== CCT7 (T-complex protein 1 subunit eta), Gallus gallus ==

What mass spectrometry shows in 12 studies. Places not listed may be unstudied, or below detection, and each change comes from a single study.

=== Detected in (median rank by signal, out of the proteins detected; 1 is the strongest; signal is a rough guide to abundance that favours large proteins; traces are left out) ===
* DT40 cells [#68 of 5100 (2 studies, 28 to 110)]
* chondrogenic micromass culture [#130 of 5900 (1 study)]
* embryonic fibroblasts [#110 of 2300 (1 study)]
* midbrain [#190 of 5800 (1 study)]
* brain [#360 of 6300 (1 study)]
* upper beak epithelium [#190 of 1500 (1 study)]
* egg tooth [#200 of 1400 (1 study)]
* bursa of Fabricius (Gallus gallus with Reticuloendotheliosis virus) [#560 of 5600 (1 study)]
* skeletal muscle [#260 of 1000 (1 study)]
* liver [#470 of 3300 (2 studies, 230 to 710)]
* breast muscle [#370 of 1300 (1 study)]

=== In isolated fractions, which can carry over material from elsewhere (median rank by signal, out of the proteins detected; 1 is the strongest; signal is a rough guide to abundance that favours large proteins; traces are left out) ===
* pectoralis major muscle, sarcoplasmic reticulum [#56 of 1700 (1 study)]
* DT40 cells, chromatin [#200 of 4200 (1 study)]

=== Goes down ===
* day 15 vs day 1 of chondrogenic culture [chondrogenic micromass cultures from chicken embryonic limb bud chondroprogenitor cells]: 1.5× (n=3)
* day 6 vs day 1 of chondrogenic culture [chondrogenic micromass cultures from chicken embryonic limb bud chondroprogenitor cells]: 1.6× (n=3)